# LLGL1 LLGL scribble cell polarity complex component 1, Macaca fascicularis

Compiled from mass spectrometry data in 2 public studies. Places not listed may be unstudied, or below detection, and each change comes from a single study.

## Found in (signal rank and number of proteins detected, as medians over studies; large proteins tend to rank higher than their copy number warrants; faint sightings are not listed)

* spinal cord; rank 280 of 5200 (1 study)
* cerebral cortex; rank 660 of 5300 (1 study)

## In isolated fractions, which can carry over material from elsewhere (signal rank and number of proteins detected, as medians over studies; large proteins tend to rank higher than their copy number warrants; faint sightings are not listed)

* cerebral cortex, synaptosomes; rank 2000 of 7900 (1 study)